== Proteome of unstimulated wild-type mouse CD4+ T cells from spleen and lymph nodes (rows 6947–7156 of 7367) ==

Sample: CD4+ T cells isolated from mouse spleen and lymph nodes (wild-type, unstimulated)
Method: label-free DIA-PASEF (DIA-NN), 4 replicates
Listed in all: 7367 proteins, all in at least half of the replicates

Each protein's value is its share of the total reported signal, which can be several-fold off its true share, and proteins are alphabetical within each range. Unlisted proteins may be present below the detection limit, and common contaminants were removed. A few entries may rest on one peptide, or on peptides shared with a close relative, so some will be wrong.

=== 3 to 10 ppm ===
3110009E18Rik – RIKEN cDNA 3110009E18 gene
Aagab – Alpha- and gamma-adaptin-binding protein p34
Abcb10 – ATP-binding cassette sub-family B member 10, mitochondrial
Abcd4 – Lysosomal cobalamin transporter ABCD4
Abl1 – Tyrosine-protein kinase ABL1
Adss1 – Adenylosuccinate synthetase isozyme 1
Aebp2 – Zinc finger protein AEBP2
Anapc11 – Anaphase-promoting complex subunit 11
Ap5s1 – AP-5 complex subunit sigma-1
Apob – Apolipoprotein B-100
Aqp5 – Aquaporin-5
Arhgap21 – Rho GTPase-activating protein 21
Aspm – Abnormal spindle-like microcephaly-associated protein homolog
Atg16l2 – Protein Atg16l2
Atp8b2 – Phospholipid-transporting ATPase ID
Atxn7 – Ataxin-7
B3galnt2 – UDP-GalNAc:beta-1,3-N-acetylgalactosaminyltransferase 2
BC004004 – cDNA sequence BC004004
Bcat1 – Branched-chain-amino-acid aminotransferase, cytosolic
Bcorl1 – BCL-6 corepressor-like protein 1
Btbd1 – BTB/POZ domain-containing protein 1
Btbd9 – BTB/POZ domain-containing protein 9
Capn15 – Calpain-15
Ccdc167 – Coiled-coil domain-containing protein 167
Cd300a – CMRF35-like molecule 8
Cd40lg – CD40 ligand
Cd96 – T-cell surface protein tactile
Cep131 – Centrosomal protein of 131 kDa
Cep44 – Centrosomal protein of 44 kDa
Cep78 – Centrosomal protein of 78 kDa
Cfap97 – Cilia- and flagella-associated protein 97
Chchd1 – Small ribosomal subunit protein mS37
Cldnd1 – Claudin domain-containing protein 1
Cln5 – Bis(monoacylglycero)phosphate synthase CLN5
Cnnm4 – Metal transporter CNNM4
Coa5 – Cytochrome c oxidase assembly factor 5
Col3a1 – Collagen alpha-1(III) chain
Cop1 – E3 ubiquitin-protein ligase COP1
Cox10 – Protoheme IX farnesyltransferase, mitochondrial
Cox7a1 – Cytochrome c oxidase subunit 7A1, mitochondrial
Crcp – DNA-directed RNA polymerase III subunit RPC9
Crls1 – Cardiolipin synthase (CMP-forming)
Dcaf15 – DDB1- and CUL4-associated factor 15
Dcp2 – m7GpppN-mRNA hydrolase
Dennd4a – DENN/MADD domain-containing 4A
Depdc1b – DEP domain-containing protein 1B
Dgki – Diacylglycerol kinase iota
Dipk1a – Divergent protein kinase domain 1A
Dnajc15 – DnaJ homolog subfamily C member 15
Donson – Protein downstream neighbor of Son
Egr2 – E3 SUMO-protein ligase EGR2
Eif4ebp2 – Eukaryotic translation initiation factor 4E-binding protein 2
Elane – Neutrophil elastase
Elof1 – Transcription elongation factor 1 homolog
Ercc5 – DNA excision repair protein ERCC-5
F13a1 – Coagulation factor XIII A chain
F830016B08Rik – Interferon-gamma-inducible GTPase Ifgga4 protein
Fads3 – Fatty acid desaturase 3
Fam171a2 – Protein FAM171A2
Fam219b – Protein FAM219B
Fbxl3 – F-box/LRR-repeat protein 3
Fzr1 – Fizzy-related protein homolog
Garre1 – Granule-associated Rac and RHOG effector 1
Ggact – Gamma-glutamylaminecyclotransferase
Ggta1 – N-acetyllactosaminide alpha-1,3-galactosyltransferase
Glce – D-glucuronyl C5-epimerase
Gm12185 – Predicted gene 12185
Gm14151 – Predicted gene 14147
Gnptab – N-acetylglucosamine-1-phosphotransferase subunits alpha/beta
Gpld1 – Phosphatidylinositol-glycan-specific phospholipase D
Gspt2 – Eukaryotic peptide chain release factor GTP-binding subunit ERF3B
Gtdc1 – tRNA-queuosine alpha-mannosyltransferase
Gtpbp10 – GTP-binding protein 10
Gtpbp8 – GTP-binding protein 8
H2-Ob – Histocompatibility 2, O region beta locus
H2-T24 – Histocompatibility 2, T region locus 24
Hivep1 – Zinc finger protein 40
Ift27 – Intraflagellar transport protein 27 homolog
Igfbp4 – Insulin-like growth factor-binding protein 4
Ighv1-5 – Immunoglobulin heavy variable V1-5
Igkv12-89 – Immunoglobulin kappa chain variable 12-89
Igkv2-109 – Immunoglobulin kappa variable 2-109
Ing3 – Inhibitor of growth protein 3
Itgam – Integrin alpha-M
Itih3 – Inter-alpha-trypsin inhibitor heavy chain H3
Itm2a – Integral membrane protein 2A
Itm2c – Integral membrane protein 2C
Jph1 – Junctophilin-1
Kif16b – Kinesin-like protein KIF16B
Klhl11 – Kelch-like protein 11
Kptn – KICSTOR complex protein kaptin
Leprot – Leptin receptor gene-related protein
Lpin1 – Phosphatidate phosphatase LPIN1
Lsm1 – U6 snRNA-associated Sm-like protein LSm1
Lyrm7 – Complex III assembly factor LYRM7
Lysmd3 – LysM and putative peptidoglycan-binding domain-containing protein 3
Lztr1 – Leucine-zipper-like transcriptional regulator 1
Maco1 – Macoilin
Mapk11 – Mitogen-activated protein kinase 11
Mapk8 – Mitogen-activated protein kinase 8
Marchf7 – E3 ubiquitin-protein ligase MARCHF7
Mblac2 – Acyl-coenzyme A thioesterase MBLAC2
Mcm10 – Protein MCM10 homolog
Med31 – Mediator of RNA polymerase II transcription subunit 31
Med7 – Mediator of RNA polymerase II transcription subunit 7
Mgat5 – Alpha-1,6-mannosylglycoprotein 6-beta-N-acetylglucosaminyltransferase A
Mlkl – Mixed lineage kinase domain-like protein
Mnt – Max-binding protein MNT
mt-Nd2 – NADH-ubiquinone oxidoreductase chain 2
Mterf3 – Transcription termination factor 3, mitochondrial
Mtg2 – Mitochondrial ribosome-associated GTPase 2
Mtrr – Methionine synthase reductase
Mttp – Microsomal triglyceride transfer protein large subunit
Myl4 – Myosin light chain 4
Naa38 – N-alpha-acetyltransferase 38, NatC auxiliary subunit
Naalad2 – N-acetylated-alpha-linked acidic dipeptidase 2
Naf1 – H/ACA ribonucleoprotein complex non-core subunit NAF1
Nbr1 – Next to BRCA1 gene 1 protein
Nfkbid – NF-kappa-B inhibitor delta
Nr4a3 – Nuclear receptor subfamily 4 group A member 3
Nudt8 – Mitochondrial coenzyme A diphosphatase NUDT8
Osbpl2 – Oxysterol-binding protein-related protein 2
Otud5 – OTU domain-containing protein 5
Oxnad1 – Oxidoreductase NAD-binding domain-containing protein 1
Pak1 – Serine/threonine-protein kinase PAK 1
Paqr9 – Membrane progesterone receptor epsilon
Pclaf – PCNA-associated factor
Pdf – Peptide deformylase, mitochondrial
Phactr2 – Phosphatase and actin regulator
Phaf1 – Phagosome assembly factor 1
Phkb – Phosphorylase b kinase regulatory subunit beta
Pirb – Paired immunoglobulin-like receptor B
Plekha3 – Pleckstrin homology domain-containing family A member 3
Pmf1 – Polyamine-modulated factor 1
Poc1a – POC1 centriolar protein homolog A
Polrmt – DNA-directed RNA polymerase, mitochondrial
Pomp – Proteasome maturation protein
Ppp1r3a – Protein phosphatase 1 regulatory subunit 3A
Prkci – Protein kinase C iota type
Ptp4a3 – Protein tyrosine phosphatase type IVA 3
Ptprs – Receptor-type tyrosine-protein phosphatase S
Q3TEI4 – Uncharacterized protein C15orf39 homolog
Q922M7 – Ashwin
Q9D7E4 – UPF0449 protein C19orf25 homolog
Rab12 – Ras-related protein Rab-12
Rbm4 – RNA-binding protein 4
Rbm43 – RNA-binding protein 43
Rce1 – CAAX prenyl protease 2
Rgp1 – RAB6A-GEF complex partner protein 2
Ric1 – Guanine nucleotide exchange factor subunit RIC1
Rmi1 – RecQ-mediated genome instability protein 1
Rnf168 – E3 ubiquitin-protein ligase RNF168
Rpl3l – Large ribosomal subunit protein uL3-like
Rtel1 – Regulator of telomere elongation helicase 1
Sav1 – Protein salvador homolog 1
Scarb1 – Scavenger receptor class B member 1
Scd2 – Stearoyl-CoA desaturase 2
Sec61g – Protein transport protein Sec61 subunit gamma
Selenok – Selenoprotein K
Serpina1a/Serpina1c – Alpha-1-antitrypsin 1-1
Sfmbt1 – Scm-like with four MBT domains protein 1
Sirpa – Tyrosine-protein phosphatase non-receptor type substrate 1
Slc23a2 – Solute carrier family 23 member 2
Slc25a42 – Mitochondrial coenzyme A transporter SLC25A42
Slc35b1 – Solute carrier family 35 member B1
Slco2b1 – Solute carrier organic anion transporter family member 2B1
Slfn9 – Schlafen family member 9
Smox – Spermine oxidase
Snapin – SNARE-associated protein Snapin
Specc1l – Cytospin-A
Speg – Striated muscle-specific serine/threonine-protein kinase
Sppl2b – Signal peptide peptidase-like 2B
Srr – Serine racemase
St3gal4 – CMP-N-acetylneuraminate-beta-galactosamide-alpha-2,3-sialyltransferase 4
St6galnac4 – Alpha-N-acetyl-neuraminyl-2,3-beta-galactosyl-1,3-N-acetyl-galactosaminide alpha-2,6-sialyltransferase
Swi5 – DNA repair protein SWI5 homolog
Tagap – T-cell activation Rho GTPase-activating protein
Tcap – Telethonin
Tm2d2 – TM2 domain-containing protein 2
Tmed1 – Transmembrane emp24 domain-containing protein 1
Tmem143 – Transmembrane protein 143
Tmem259 – Membralin
Tmsb15b1 – Thymosin beta
Tnfrsf26 – Tumor necrosis factor receptor superfamily member 26
Tnfsf11 – Tumor necrosis factor ligand superfamily member 11
Tom1l2 – TOM1-like protein 2
Tonsl – Tonsoku-like protein
Tp53 – Cellular tumor antigen p53
Tp53bp2 – Apoptosis-stimulating of p53 protein 2
Trav8-1 – T cell receptor alpha variable 8n-2
Ttc17 – Tetratricopeptide repeat protein 17
Ttc3 – E3 ubiquitin-protein ligase TTC3
Ttc33 – Tetratricopeptide repeat protein 33
Tusc1 – Tumor suppressor candidate gene 1 protein homolog
Txn2 – Thioredoxin, mitochondrial
Ube2g1 – Ubiquitin-conjugating enzyme E2 G1
Ube2q2 – Ubiquitin-conjugating enzyme E2 Q2
Uhrf1bp1 – UHRF1 (ICBP90)-binding protein 1
Uxs1 – UDP-glucuronic acid decarboxylase 1
Vps8 – Vacuolar protein sorting-associated protein 8 homolog
Wfs1 – Wolframin
Zbtb33 – Transcriptional regulator Kaiso
Zc3h8 – Zinc finger CCCH domain-containing protein 8
Zer1 – Protein zer-1 homolog
Zfand5 – AN1-type zinc finger protein 5
Zfp106 – Zinc finger protein 106
Zfp280b – Zinc finger protein 280B
Zfp36 – mRNA decay activator protein ZFP36
Zfp748 – Zinc finger protein 748
Znf428 – Zinc finger protein 428